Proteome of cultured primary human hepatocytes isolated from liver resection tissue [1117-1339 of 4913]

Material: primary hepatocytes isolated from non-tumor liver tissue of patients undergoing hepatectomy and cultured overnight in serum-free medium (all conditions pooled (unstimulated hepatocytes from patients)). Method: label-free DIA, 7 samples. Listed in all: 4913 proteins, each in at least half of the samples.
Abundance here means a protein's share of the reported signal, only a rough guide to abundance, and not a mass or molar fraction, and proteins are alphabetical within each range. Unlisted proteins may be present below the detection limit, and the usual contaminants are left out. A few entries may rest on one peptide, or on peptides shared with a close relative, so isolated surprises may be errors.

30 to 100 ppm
- ACACB – Acetyl-CoA carboxylase 2
- ACAD9 – Complex I assembly factor ACAD9, mitochondrial
- ACLY – ATP-citrate synthase
- ACP2 – Lysosomal acid phosphatase
- ACSF2 – Medium-chain acyl-CoA ligase ACSF2, mitochondrial
- ACSL6 – Long-chain-fatty-acid--CoA ligase 6
- ACTR1A – Alpha-centractin
- AHSA1 – Activator of 90 kDa heat shock protein ATPase homolog 1
- AIMP1 – Aminoacyl tRNA synthase complex-interacting multifunctional protein 1
- AIMP2 – Aminoacyl tRNA synthase complex-interacting multifunctional protein 2
- AKR1B10 – Aldo-keto reductase family 1 member B10
- AMT – Aminomethyltransferase, mitochondrial
- ANP32B – Acidic leucine-rich nuclear phosphoprotein 32 family member B
- AP1B1 – AP-1 complex subunit beta-1
- AP1M1 – AP-1 complex subunit mu-1
- AP2B1 – AP-2 complex subunit beta
- APEX1 – DNA repair nuclease/redox regulator APEX1
- API5 – Apoptosis inhibitor 5
- APOO – MICOS complex subunit MIC26
- APOOL – MICOS complex subunit MIC27
- ARF6 – ADP-ribosylation factor 6
- ARPC1A – Actin-related protein 2/3 complex subunit 1A
- ARPC1B – Actin-related protein 2/3 complex subunit 1B
- ASGR2 – Asialoglycoprotein receptor 2
- ASPH – Aspartyl/asparaginyl beta-hydroxylase
- ATP6V1A – V-type proton ATPase catalytic subunit A
- AZGP1 – Zinc-alpha-2-glycoprotein
- BAIAP2 – BAR/IMD domain-containing adapter protein 2
- BCKDHB – 2-oxoisovalerate dehydrogenase subunit beta, mitochondrial
- BCKDK – Branched-chain alpha-ketoacid dehydrogenase kinase
- C3 – Complement C3
- C8orf82 – UPF0598 protein C8orf82
- CALU – Calumenin
- CAMK2D – Calcium/calmodulin-dependent protein kinase type II subunit delta
- CAPN2 – Calpain-2 catalytic subunit
- CAPNS1 – Calpain small subunit 1
- CAST – Calpastatin
- CCDC47 – PAT complex subunit CCDC47
- CD47 – Leukocyte surface antigen CD47
- CHCHD2 – Coiled-coil-helix-coiled-coil-helix domain-containing protein 2
- CLUH – Clustered mitochondria protein homolog
- CMC2 – COX assembly mitochondrial protein 2 homolog
- CNN2 – Calponin-2
- CNN3 – Calponin-3
- COA6 – Cytochrome c oxidase assembly factor 6 homolog
- COQ9 – Ubiquinone biosynthesis protein COQ9, mitochondrial
- COX7A2L – Cytochrome c oxidase subunit 7A2-like, mitochondrial
- CPQ – Carboxypeptidase Q
- CTNNB1 – Catenin beta-1
- CYP2B6 – Cytochrome P450 2B6
- CYP4F22 – Ultra-long-chain fatty acid omega-hydroxylase
- CZIB – CXXC motif containing zinc binding protein
- DAD1 – Dolichyl-diphosphooligosaccharide--protein glycosyltransferase subunit DAD1
- DARS2 – Aspartate--tRNA ligase, mitochondrial
- DDB1 – DNA damage-binding protein 1
- DDX3X – ATP-dependent RNA helicase DDX3X
- DDX5 – Probable ATP-dependent RNA helicase DDX5
- DHX9 – ATP-dependent RNA helicase A
- DIAPH1 – Protein diaphanous homolog 1
- DNAJA1 – DnaJ homolog subfamily A member 1
- DPP3 – Dipeptidyl peptidase 3
- DPP4 – Dipeptidyl peptidase 4
- DPYD – Dihydropyrimidine dehydrogenase [NADP(+)]
- DYNC1H1 – Cytoplasmic dynein 1 heavy chain 1
- EDF1 – Endothelial differentiation-related factor 1
- EEA1 – Early endosome antigen 1
- EIF2B4 – Translation initiation factor eIF2B subunit delta
- EIF3A – Eukaryotic translation initiation factor 3 subunit A
- EIF3B – Eukaryotic translation initiation factor 3 subunit B
- EIF3G – Eukaryotic translation initiation factor 3 subunit G
- EIF4B – Eukaryotic translation initiation factor 4B
- EML4 – Echinoderm microtubule-associated protein-like 4
- ERAP1 – Endoplasmic reticulum aminopeptidase 1
- ERG28 – Ergosterol biosynthetic protein 28 homolog
- ERLIN1 – Erlin-1
- ESYT1 – Extended synaptotagmin-1
- ETF1 – Eukaryotic peptide chain release factor subunit 1
- EWSR1 – RNA-binding protein EWS
- F11R – Junctional adhesion molecule A
- FAF2 – FAS-associated factor 2
- FBXO16 – F-box only protein 16
- FERMT2 – Fermitin family homolog 2
- FKBP11 – Peptidyl-prolyl cis-trans isomerase FKBP11
- FKBP5 – Peptidyl-prolyl cis-trans isomerase FKBP5
- FN1 – Fibronectin
- FUCA1 – Tissue alpha-L-fucosidase
- G3BP1 – Ras GTPase-activating protein-binding protein 1
- GALT – Galactose-1-phosphate uridylyltransferase
- GARS1 – Glycine--tRNA ligase
- GCLM – Glutamate--cysteine ligase regulatory subunit
- GCN1 – Stalled ribosome sensor GCN1
- GCSH – Glycine cleavage system H protein, mitochondrial
- GFM1 – Elongation factor G, mitochondrial
- GGCT – Gamma-glutamylcyclotransferase
- GNAI2 – Guanine nucleotide-binding protein G(i) subunit alpha-2
- GNB1 – Guanine nucleotide-binding protein G(I)/G(S)/G(T) subunit beta-1
- GNG12 – Guanine nucleotide-binding protein G(I)/G(S)/G(O) subunit gamma-12
- H2BC12L – Histone H2B type F-S
- HACL1 – 2-hydroxyacyl-CoA lyase 1
- HDAC6 – Protein deacetylase HDAC6
- HMOX1 – Heme oxygenase 1
- HNRNPDL – Heterogeneous nuclear ribonucleoprotein D-like
- HOOK1 – Protein Hook homolog 1
- HSD17B12 – Very-long-chain 3-oxoacyl-CoA reductase
- HTATIP2 – Protein HTATIP2
- IARS1 – Isoleucine--tRNA ligase, cytoplasmic
- IDH3A – Isocitrate dehydrogenase [NAD] subunit alpha, mitochondrial
- ILF3 – Interleukin enhancer-binding factor 3
- ILVBL – 2-hydroxyacyl-CoA lyase 2
- ITGA1 – Integrin alpha-1
- KRAS – GTPase KRas
- L2HGDH – L-2-hydroxyglutarate dehydrogenase, mitochondrial
- LACTB2 – Endoribonuclease LACTB2
- LETM1 – Mitochondrial proton/calcium exchanger protein
- LRRC47 – Leucine-rich repeat-containing protein 47
- MACROH2A1 – Core histone macro-H2A.1
- MANF – Mesencephalic astrocyte-derived neurotrophic factor
- MAP4 – Microtubule-associated protein 4
- MARS1 – Methionine--tRNA ligase, cytoplasmic
- MIPEP – Mitochondrial intermediate peptidase
- MKKS – Alternative protein MKKS
- MOV10 – Helicase MOV-10
- MPC1 – Mitochondrial pyruvate carrier 1
- MRTO4 – mRNA turnover protein 4 homolog
- MVP – Major vault protein
- MYG1 – MYG1 exonuclease
- MYLK – Myosin light chain kinase, smooth muscle
- NACA – Nascent polypeptide-associated complex subunit alpha, muscle-specific form
- NAGK – N-acetyl-D-glucosamine kinase
- NDUFB1 – NADH dehydrogenase [ubiquinone] 1 beta subcomplex subunit 1
- NDUFB5 – NADH dehydrogenase [ubiquinone] 1 beta subcomplex subunit 5, mitochondrial
- NDUFB7 – NADH dehydrogenase [ubiquinone] 1 beta subcomplex subunit 7
- NDUFS4 – NADH dehydrogenase [ubiquinone] iron-sulfur protein 4, mitochondrial
- NME1 – Nucleoside diphosphate kinase A
- NMRAL1 – NmrA-like family domain-containing protein 1
- NPEPPS – Puromycin-sensitive aminopeptidase
- OSTC – Oligosaccharyltransferase complex subunit OSTC
- PABPC4 – Polyadenylate-binding protein 4
- PAK2 – Serine/threonine-protein kinase PAK 2
- PCNA – Proliferating cell nuclear antigen
- PDCD6 – Programmed cell death protein 6
- PDZK1 – Na(+)/H(+) exchange regulatory cofactor NHE-RF3
- PFDN2 – Prefoldin subunit 2
- PMM2 – Phosphomannomutase 2
- PMVK – Phosphomevalonate kinase
- PRCP – Lysosomal Pro-X carboxypeptidase
- PRKACA – cAMP-dependent protein kinase catalytic subunit alpha
- PRKAR1A – cAMP-dependent protein kinase type I-alpha regulatory subunit
- PRPS1 – Ribose-phosphate pyrophosphokinase 1
- PSMB8 – Proteasome subunit beta type-8
- PSMB9 – Proteasome subunit beta type-9
- PSMC5 – 26S proteasome regulatory subunit 8
- PSMC6 – 26S proteasome regulatory subunit 10B
- PSMD1 – 26S proteasome non-ATPase regulatory subunit 1
- PSMD12 – 26S proteasome non-ATPase regulatory subunit 12
- PSMD13 – 26S proteasome non-ATPase regulatory subunit 13
- PSMD14 – 26S proteasome non-ATPase regulatory subunit 14
- PSMD2 – 26S proteasome non-ATPase regulatory subunit 2
- PSMD8 – 26S proteasome non-ATPase regulatory subunit 8
- PTGFRN – Prostaglandin F2 receptor negative regulator
- PTPA – Serine/threonine-protein phosphatase 2A activator
- PTRH2 – Peptidyl-tRNA hydrolase 2, mitochondrial
- RAB5C – Ras-related protein Rab-5C
- RAB6A – Ras-related protein Rab-6A
- RBBP9 – Serine hydrolase RBBP9
- RBM14 – RNA-binding protein 14
- RPL21 – Large ribosomal subunit protein eL21
- RPL32 – Large ribosomal subunit protein eL32
- RPS17 – Small ribosomal subunit protein eS17
- RSU1 – Ras suppressor protein 1
- S100A10 – Protein S100-A10
- S100A8 – Protein S100-A8
- SBDS – Ribosome maturation protein SBDS
- SDS – L-serine dehydratase/L-threonine deaminase
- SEC23B – Protein transport protein Sec23B
- SEC24C – Protein transport protein Sec24C
- SEC61G – Protein transport protein Sec61 subunit gamma
- SEC63 – Translocation protein SEC63 homolog
- SEPTIN2 – Septin-2
- SEPTIN9 – Septin-9
- SERPINA6 – Corticosteroid-binding globulin
- SERPINB6 – Serpin B6
- SERPINB8 – Serpin B8
- SERPINC1 – Antithrombin-III
- SF3A3 – Splicing factor 3A subunit 3
- SF3B2 – Splicing factor 3B subunit 2
- SIRT5 – NAD-dependent protein deacylase sirtuin-5, mitochondrial
- SMIM20 – Small integral membrane protein 20
- SNRPE – Small nuclear ribonucleoprotein E
- SNTB1 – Beta-1-syntrophin
- SOWAHC – Ankyrin repeat domain-containing protein SOWAHC
- SPCS3 – Signal peptidase complex subunit 3
- SRPRA – Signal recognition particle receptor subunit alpha
- SRSF4 – Serine/arginine-rich splicing factor 4
- SSB – Lupus La protein
- SSR3 – Translocon-associated protein subunit gamma
- SUGT1 – Protein SGT1 homolog
- SUMF2 – Inactive C-alpha-formylglycine-generating enzyme 2
- SYNJ2BP – Synaptojanin-2-binding protein
- SYPL1 – Synaptophysin-like protein 1
- TECR – Very-long-chain enoyl-CoA reductase
- THNSL1 – Threonine synthase-like 1
- TIMM13 – Mitochondrial import inner membrane translocase subunit Tim13
- TMED2 – Transmembrane emp24 domain-containing protein 2
- TMOD3 – Tropomodulin-3
- TTC36 – Tetratricopeptide repeat protein 36
- TTR – Transthyretin
- TXNRD1 – Thioredoxin reductase 1, cytoplasmic
- UAP1 – UDP-N-acetylhexosamine pyrophosphorylase
- UBE2K – Ubiquitin-conjugating enzyme E2 K
- UBE2L3 – Ubiquitin-conjugating enzyme E2 L3
- UFD1 – Ubiquitin recognition factor in ER-associated degradation protein 1
- UFL1 – E3 UFM1-protein ligase 1
- UGT1A3 – UDP-glucuronosyltransferase 1A3
- UGT2B17 – UDP-glucuronosyltransferase 2B17
- USP14 – Ubiquitin carboxyl-terminal hydrolase 14
- VAPB – Vesicle-associated membrane protein-associated protein B/C
- VAV2 – Guanine nucleotide exchange factor VAV2
- VIL1 – Villin-1
- VPS25 – Vacuolar protein-sorting-associated protein 25
- VPS35 – Vacuolar protein sorting-associated protein 35
- XPNPEP3 – Xaa-Pro aminopeptidase 3
- YWHAQ – 14-3-3 protein theta